**SCN2A – Sodium channel protein, Macaca fascicularis**

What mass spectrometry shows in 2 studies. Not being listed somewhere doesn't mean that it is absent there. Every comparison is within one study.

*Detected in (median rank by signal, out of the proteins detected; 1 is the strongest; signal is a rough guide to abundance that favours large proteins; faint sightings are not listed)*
- cerebral cortex — #830 of 5300 (1 study)
- spinal cord — #2900 of 5200 (1 study)

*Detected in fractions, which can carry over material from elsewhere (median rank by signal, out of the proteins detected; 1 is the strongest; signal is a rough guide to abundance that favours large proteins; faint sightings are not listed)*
- cerebral cortex, synaptosomes — #1000 of 7900 (1 study)